**HEL-S-47e, Epididymis secretory sperm binding protein Li 47e, Homo sapiens**

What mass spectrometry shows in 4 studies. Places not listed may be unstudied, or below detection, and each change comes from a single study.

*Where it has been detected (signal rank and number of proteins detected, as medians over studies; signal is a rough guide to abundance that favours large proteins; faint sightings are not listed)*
* coronary artery smooth muscle cells; no. 370 of 3600 (2 studies, 280 to 450)
* T2 cells; no. 800 of 4700 (1 study)
* AML cells; no. 2900 of 5700 (1 study)